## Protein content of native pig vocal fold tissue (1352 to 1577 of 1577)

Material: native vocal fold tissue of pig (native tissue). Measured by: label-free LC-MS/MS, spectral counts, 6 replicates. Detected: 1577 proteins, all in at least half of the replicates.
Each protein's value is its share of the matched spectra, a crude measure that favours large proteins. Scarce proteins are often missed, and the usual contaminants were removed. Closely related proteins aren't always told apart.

Mitochondrial-processing peptidase subunit beta (A0A8D0NKT4): 35 ppm; Fibrillin-1 (A0A8D0TPB7): 34 ppm; Coatomer subunit gamma (A0A8D0LSL1): 34 ppm; Perilipin-4 (PLIN4): 34 ppm; Myosin IF (MYO1F): 34 ppm; Xaa-Pro aminopeptidase 1 (XPNPEP1): 34 ppm; UDP-glucose 4-epimerase (GALE): 34 ppm; BPI fold containing family B member 2 (BPIFB2): 34 ppm; Sorbin and SH3 domain-containing protein 1 isoform X1 (A0A481AWR3): 34 ppm; RNA 3'-terminal phosphate cyclase (RTCA): 34 ppm; Galactose mutarotase (GALM): 34 ppm; Eukaryotic translation initiation factor 2 subunit 3 (EIF2S3): 34 ppm; Adipocyte enhancer-binding protein 1 (AEBP1): 34 ppm; Uncharacterized protein (LOC100736733): 34 ppm; Glutathione S-transferase (GSTM3): 34 ppm; Metaxin-2 (MTX2): 34 ppm; Synaptobrevin homolog YKT6 (YKT6): 33 ppm; RNA-binding protein 39 (RBM39): 33 ppm; Ran-specific GTPase-activating protein (A0A8D0SVC8): 30 ppm; CD9 antigen (CD9): 29 ppm.
Calpastatin (CAST): 29 ppm; Glutathione peroxidase 1 (GPX1): 29 ppm; Phosphoglucomutase 2 (PGM2): 28 ppm; Palmitoyl-protein thioesterase 1 (PPT1): 28 ppm; Large ribosomal subunit protein P1 (A0A4X1U877): 28 ppm; Laminin subunit alpha-5 (LAMA5): 28 ppm; Dehydrogenase/reductase SDR family member 7B (DHRS7B): 28 ppm; Developmentally-regulated GTP-binding protein 1 (DRG1): 27 ppm; N-acetyl-D-glucosamine kinase (A0A480TS18): 27 ppm; Prostaglandin F2 receptor negative regulator (A0A480JG52): 27 ppm; Fibulin-1 (FBLN1): 27 ppm; Myomesin-3 (A0A8D1H3T5): 27 ppm; Mitochondrial carnitine/acylcarnitine carrier protein (SLC25A20): 27 ppm; Spermidine synthase (SRM): 27 ppm; Hexokinase-2 (HK2): 27 ppm; UDP-N-acetylhexosamine pyrophosphorylase (UAP1): 27 ppm; C-type lectin domain-containing protein (A0A4X1VP71): 27 ppm; Drebrin-like protein (DBNL): 27 ppm; B-cell receptor-associated protein (A0A480VNC1): 27 ppm; RNA-binding protein FUS (FUS): 27 ppm.
Complement C2 (C2): 27 ppm; Myosin light chain kinase 2, skeletal/cardiac muscle (MYLK2): 27 ppm; Signal peptidase complex subunit 2 (SPCS2): 27 ppm; Cytoplasmic dynein 1 intermediate chain 2 (DYNC1I2): 27 ppm; Methylthioribose-1-phosphate isomerase (MRI1): 27 ppm; NHP2-like protein 1 (SNU13): 27 ppm; E3 UFM1-protein ligase 1 (UFL1): 27 ppm; vitamin-K-epoxide reductase (warfarin-sensitive) (A0A8D1DE96): 27 ppm; Sorting nexin (SNX6): 27 ppm; Paraspeckle component 1 (PSPC1): 27 ppm; S-methyl-5'-thioadenosine phosphorylase (MTAP): 27 ppm; Complement component C7 (A0A4X1T2W7): 27 ppm; Eukaryotic translation initiation factor 3 subunit F (EIF3F): 26 ppm; Pre-mRNA-processing-splicing factor 8 (PRPF8): 26 ppm; Cytochrome P450 family 2 subfamily B member 6A (A0A5G2QSM2): 26 ppm; AP-2 complex subunit mu (AP2M1): 26 ppm; Aldo-keto reductase family 1 member A1 (A0A4X1W9W8): 26 ppm; RAB4B, member RAS onco family (A0A8D1UHI1): 26 ppm; 2-oxoisovalerate dehydrogenase subunit alpha (TMEM91): 26 ppm; Cytosolic purine 5'-nucleotidase (NT5C2): 26 ppm.
RNA-binding protein EWS (EWSR1): 26 ppm; Nuclear protein localization protein 4 homolog (NPLOC4): 26 ppm; Desmocollin 2 (DSC2): 26 ppm; C-1-tetrahydrofolate synthase, cytoplasmic (MTHFD1): 26 ppm; Elongation factor Ts, mitochondrial (TSFM): 26 ppm; Junctophilin 2 (JPH2): 26 ppm; Myosin-11 (A0A480HYZ5): 26 ppm; Isoamyl acetate-hydrolyzing esterase 1 homolog (IAH1): 26 ppm; DDRGK domain-containing protein 1 (DDRGK1): 26 ppm; Tricarboxylate transport protein, mitochondrial (A0A480LR40): 26 ppm; Isoleucine--tRNA ligase, cytoplasmic (IARS1): 26 ppm; Collagen type II alpha 1 chain (COL2A1): 26 ppm; Trafficking from ER to golgi regulator (TFG): 26 ppm; Ras-related protein Rab-5A (RAB5A): 26 ppm; Pseudouridylate synthase 7 homolog (PUS7): 26 ppm; Tubulin-specific chaperone D (TBCD): 26 ppm; Kinesin family member 13A (KIF13A): 26 ppm; Nucleolar protein 58 (NOP58): 26 ppm; CDK5 regulatory subunit associated protein 3 (CDK5RAP3): 26 ppm; Golgin A7 family member B (GOLGA7B): 26 ppm.
14-3-3 domain-containing protein (A0A8D0UD26): 26 ppm; Serine/arginine-rich splicing factor 2 (SRSF2): 26 ppm; U2A'/phosphoprotein 32 family A C-terminal domain-containing protein (LRRC9): 26 ppm; Procollagen C-endopeptidase enhancer (PCOLCE): 26 ppm; Ferrochelatase (FECH): 26 ppm; Ubiquitin protein ligase E3 component n-recognin 4 (UBR4): 26 ppm; Peptidyl-prolyl cis-trans isomerase D (PPID): 26 ppm; Spectrin alpha chain, erythrocytic 1 (SPTA1): 26 ppm; DnaJ heat shock protein family (Hsp40) member A4 (DNAJA4): 26 ppm; Poly [ADP-ribose] polymerase (PARP1): 26 ppm; Cell cycle and apoptosis regulator 2 (CCAR2): 26 ppm; MICOS complex subunit MIC13 (A0A8D1J476): 25 ppm; Serine/threonine-protein phosphatase 2A activator (PTPA): 25 ppm; NAD(P)(+)--arginine ADP-ribosyltransferase (ART3): 25 ppm; Small nuclear ribonucleoprotein D2 polypeptide (A0A8D1NIQ3): 25 ppm; Golgin B1 (GOLGB1): 25 ppm; Adenosine deaminase (ADA): 25 ppm; Sarcoplasmic reticulum histidine-rich calcium-binding protein (A0A481BEI0): 25 ppm; Triadin (TRDN): 25 ppm; Tyrosine-protein kinase BAZ1B (BAZ1B): 21 ppm.
15-oxoprostaglandin 13-reductase (PTGR3): 21 ppm; Serpin family G member 1 (SERPING1): 21 ppm; Sorting nexin-2 (SNX2): 20 ppm; Mth938 domain-containing protein (AAMDC): 20 ppm; vesicle-fusing ATPase (VPS4B): 19 ppm; Podocan (A0A8D1WH64): 19 ppm; S-(hydroxymethyl)glutathione dehydrogenase (ADH5): 19 ppm; Eukaryotic translation initiation factor 2 subunit 2 (EIF2S2): 19 ppm; Serrate RNA effector molecule homolog (A0A8D1REL7): 19 ppm; Sorbin and SH3 domain-containing protein 2 (A0A8D0NQ88): 19 ppm; Platelet-activating factor acetylhydrolase IB subunit alpha1 (F1RGI2): 18 ppm; Alpha-adducin (A0A480Q1X5): 18 ppm; LanC-like protein 2 (LANCL2): 18 ppm; RNA-binding protein 14 (RBM14): 18 ppm; Methylcrotonyl-CoA carboxylase subunit 1 (MCCC1): 18 ppm; Transcription intermediary factor 1-beta (TRIM28): 18 ppm; Dystrobrevin alpha (DTNA): 18 ppm; Ras-related protein Rab-18 (RAB18): 18 ppm; Serine and arginine rich splicing factor 6 (A0A8D1T2I2): 18 ppm; peptidylprolyl isomerase (FKBP2): 18 ppm.
type I protein arginine methyltransferase (A0A480PUY1): 18 ppm; Lipopolysaccharide-responsive and beige-like anchor protein (LRBA): 18 ppm; Elastin microfibril interfacer 3 (EMILIN3): 18 ppm; 5'-nucleotidase (NT5E): 18 ppm; Exportin 7 (XPO7): 18 ppm; Purine rich element binding protein G (PURG): 18 ppm; C-terminal-binding protein 1 (A0A8D1BM64): 18 ppm; Eukaryotic initiation factor 4A-III (EIF4A3): 18 ppm; Hydroxyacylglutathione hydrolase, mitochondrial (A0A480W498): 18 ppm; Endonuclease domain containing 1 (ENDOD1): 18 ppm; Eukaryotic translation initiation factor 2 subunit 1 (EIF2S1): 18 ppm; Putative protein-lysine deacylase ABHD14B (ABHD14B): 18 ppm; Alpha-protein kinase 3 (ALPK3): 18 ppm; DNA topoisomerase 2 (TOP2B): 18 ppm; Platelet glycoprotein 4 (A0A4X1SIV0): 18 ppm; UDP-N-acetylhexosamine pyrophosphorylase-like protein 1 (UAP1L1): 18 ppm; Tripartite motif-containing protein 29 (TRIM29): 18 ppm; Syntaxin-7 (STX7): 18 ppm; 116 kDa U5 small nuclear ribonucleoprotein component (EFTUD2): 18 ppm; Rho-related GTP-binding protein RhoG (RHOG): 18 ppm.
Eukaryotic peptide chain release factor subunit 1 (ETF1): 18 ppm; RALY heteroous nuclear ribonucleoprotein (RALY): 18 ppm; Alanine aminotransferase 1 (GPT2): 18 ppm; Centromere protein V (CENPV): 18 ppm; Keratin, type II cytoskeletal 8 (A0A8D1FX28): 18 ppm; Protein diaphanous homolog 1 (DIAPH1): 18 ppm; Aminopeptidase (ERAP1): 18 ppm; Far upstream element-binding protein 2 (KHSRP): 18 ppm; Acylamino-acid-releasing enzyme (APEH): 18 ppm; Cysteine-rich protein 2 (A0A8D1Z818): 18 ppm; Transcription factor A, mitochondrial (TFAM): 18 ppm; Probable ATP-dependent RNA helicase DDX5 (DDX5): 18 ppm; Voltage-dependent L-type calcium channel subunit alpha (CACNA1S): 18 ppm; Multifunctional protein CAD (CAD): 18 ppm; N-myc downstream regulated 1 (NDRG1): 18 ppm; Apolipoprotein F (APOF): 18 ppm; Regulator of nonsense transcripts 1 (UPF1): 18 ppm; Protein unc-45 homolog B (UNC45B): 18 ppm; ARF interacting protein 1 (ARFIP1): 18 ppm; Monocyte differentiation antigen CD14 (CD14): 18 ppm.
Thioredoxin domain-containing protein 17 (TXNDC17): 18 ppm; Glutaredoxin-related protein 5, mitochondrial (GLRX5): 18 ppm; Trimethyllysine dioxygenase, mitochondrial (TMLHE): 18 ppm; Leucine--tRNA ligase, cytoplasmic (LARS1): 18 ppm; Guanine nucleotide-binding protein subunit alpha-11 (GNA11): 18 ppm; Probable ATP-dependent RNA helicase DDX6 (DDX6): 18 ppm; SH3 domain-binding glutamic acid-rich-like protein 1 (A0A8D1KWS4): 18 ppm; Laminin subunit gamma-2 (LAMC2): 18 ppm; H/ACA ribonucleoprotein complex subunit DKC1 (A0A480QHI8): 18 ppm; Complement component C8 beta chain (C8B): 18 ppm; Beta-2-syntrophin (SNTB2): 18 ppm; non-specific serine/threonine protein kinase (RPS6KA3): 18 ppm; Destrin (DSTN): 18 ppm; mitogen-activated protein kinase kinase (MAP2K6): 17 ppm; Golgi resident protein GCP60 (A0A8D1CQZ1): 17 ppm; Toll-interacting protein (Tollip): 17 ppm; Rho GDP-dissociation inhibitor 2 (A0A8D1SBT4): 17 ppm; Prosaposin (A0A8D1VQF9): 17 ppm; Large ribosomal subunit protein eL42 (RPL36A): 17 ppm; Terpene cyclase/mutase family member (LSS): 17 ppm.
RNA-binding protein RO60 (A0A4X1TTL6): 17 ppm; CD151 molecule (CD151): 17 ppm; Polyadenylate-binding protein (PABPC4): 17 ppm; Crk-like protein (CRKL): 17 ppm; Pyrroline-5-carboxylate reductase (PYCR2): 17 ppm; Phosphomannomutase (PMM2): 17 ppm; A-kinase anchor protein SPHKAP isoform X1 (A0A481AD81): 17 ppm; Junctophilin (JPH1): 17 ppm; Serine/arginine-rich splicing factor 10 (SRSF10): 17 ppm; peptidylprolyl isomerase (FKBP10): 17 ppm; Signal recognition particle receptor subunit alpha (SRPRA): 17 ppm; Coronin (A0A8D1JRS9): 17 ppm; SLA class II histocompatibility antigen, DQ haplotype D beta chain (P15983): 17 ppm; 3-ketoacyl-CoA thiolase, peroxisomal (ACAA1): 17 ppm; Splicing factor 3B subunit 3 (SF3B3): 17 ppm; LEM domain-containing protein (A0A8D0N109): 17 ppm; Ubiquitin carboxyl-terminal hydrolase (USP14): 17 ppm; 2-methoxy-6-polyprenyl-1,4-benzoquinol methylase, mitochondrial (COQ5): 17 ppm; Centrosomal protein of 164 kDa (CEP164): 17 ppm; Collagen IV NC1 domain-containing protein (A0A8D0QMP6): 17 ppm.
Small nuclear ribonucleoprotein Sm D3 (SNRPD3): 17 ppm; TAR DNA-binding protein 43 (TARDBP): 17 ppm; Arylsulfatase A (ARSA): 17 ppm; Protein RRP5 homolog (PDCD11): 17 ppm; ATP-binding cassette sub-family F member 1 (ABCF1): 17 ppm; Ras-related protein Rab-21 (RAB21): 17 ppm; Myozenin 3 (MYOZ3): 17 ppm; 40S ribosomal protein S27 (RPS27L): 17 ppm; Lysophospholipid acyltransferase 5 (LPCAT3): 17 ppm; G protein subunit alpha 13 (GNA13): 17 ppm; L-2-hydroxyglutarate dehydrogenase, mitochondrial (L2HGDH): 17 ppm; Thyroid hormone receptor interactor 10 (TRIP10): 17 ppm; Prefoldin subunit 5 (PFDN5): 17 ppm; Signal transducer and activator of transcription 3 (STAT3): 17 ppm; Tensin 1 (TNS1): 17 ppm; [Pyruvate dehydrogenase [acetyl-transferring]]-phosphatase 1, mitochondrial (PDP1): 17 ppm; Serine/threonine-protein phosphatase 2A 56 kDa regulatory subunit (PPP2R5A): 17 ppm; Mitochondrial adenyl nucleotide antiporter SLC25A24 (SLC25A24): 17 ppm; Dipeptidyl peptidase 3 (DPP3): 17 ppm; RNA-binding protein 4B (RBM4B): 17 ppm.
V-type proton ATPase subunit C (ATP6V1C1): 17 ppm; DNA sliding clamp PCNA (PCNA): 17 ppm; Tubulin--tyrosine ligase-like protein 10 (A0A8D1J706): 17 ppm; L-gulonate 3-dehydrogenase (GulDH): 17 ppm; Proteasome subunit alpha type (PSMA3): 17 ppm; Chloride intracellular channel protein (CLIC4): 17 ppm.